Title: Sus scrofa USO1 (USO1 vesicle transport factor)

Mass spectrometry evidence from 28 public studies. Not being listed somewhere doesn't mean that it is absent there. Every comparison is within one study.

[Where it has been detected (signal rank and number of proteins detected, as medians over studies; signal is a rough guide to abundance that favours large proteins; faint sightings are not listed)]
• endometrium	no. 290 of 5100 (1 study)
• pancreas	no. 390 of 6500 (2 studies, 290 to 480)
• duodenum	no. 350 of 3500 (1 study)
• longissimus dorsi muscle	no. 590 of 5100 (1 study)
• fermented sausage (Sus scrofa with Lactococcus lactis)	no. 390 of 1900 (1 study)
• left ventricle	no. 630 of 5000 (1 study)
• left atrium	no. 670 of 5200 (1 study)
• granulosa cells	no. 580 of 3700 (2 studies, 44 to 1100)
• right atrium	no. 680 of 5200 (1 study)
• right ventricle	no. 700 of 5000 (1 study)
• liver	no. 630 of 3700 (2 studies, 510 to 740)
• IPEC-J2 cells	no. 470 of 2000 (1 study)
• ileum	no. 630 of 3300 (1 study)
• airway leukocytes	no. 540 of 2400 (1 study)
• distal colon	no. 630 of 3200 (1 study)
• IPEC-J2 cells (Sus scrofa with Salmonella enterica)	no. 530 of 2100 (1 study)
• lung	no. 790 of 4600 (1 study)
• cerebral cortex	no. 800 of 4600 (1 study)
• lung lower lobe	no. 670 of 3200 (1 study)
• pancreatic ductal organoids	no. 1100 of 8300 (1 study)
• lung	no. 810 of 4200 (2 studies, 660 to 970)
• lung upper lobe	no. 680 of 2900 (1 study)
• heart left ventricle	no. 630 of 2400 (2 studies, 560 to 710)
• cecum	no. 810 of 3500 (1 study)
• kidney	no. 850 of 3300 (1 study)
• jejunum	no. 910 of 3500 (1 study)
• jejunum	no. 560 of 1300 (1 study)
• jejunum (Sus scrofa domesticus with Porcine epidemic diarrhea virus)	no. 560 of 1300 (1 study)
• caudate nucleus	no. 1100 of 5100 (1 study)
• skeletal muscle	no. 880 of 3000 (1 study)
• stomach fundus	no. 790 of 2400 (1 study)
• small intestine submucosa	no. 590 of 1300 (1 study)
• anterior pituitary cells	no. 1300 of 6400 (1 study)
• vocal fold	no. 680 of 1600 (1 study)
• proximal colon	no. 1000 of 3500 (1 study)
• breast	no. 840 of 2200 (1 study)
• stomach pylorus	no. 1100 of 3000 (1 study)
• heart	no. 950 of 2400 (1 study)
• peripheral blood mononuclear cells	no. 1100 of 2800 (1 study)
• artery	no. 1400 of 2100 (1 study)